**SLC25A24 Solute carrier family 25 member 24 in Chlorocebus sabaeus [A0A0D9S6L4]**

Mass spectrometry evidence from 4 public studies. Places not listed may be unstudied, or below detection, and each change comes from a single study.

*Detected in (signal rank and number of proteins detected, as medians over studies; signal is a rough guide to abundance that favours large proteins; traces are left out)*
- COS-7 cells: no. 970 of 7900 (1 study)
- Vero E6 cells: no. 880 of 5100 (2 studies, 850 to 920)
- Vero E6 cells (Chlorocebus sabaeus with Severe acute respiratory syndrome coronavirus 2): no. 920 of 4400 (3 studies, 740 to 930)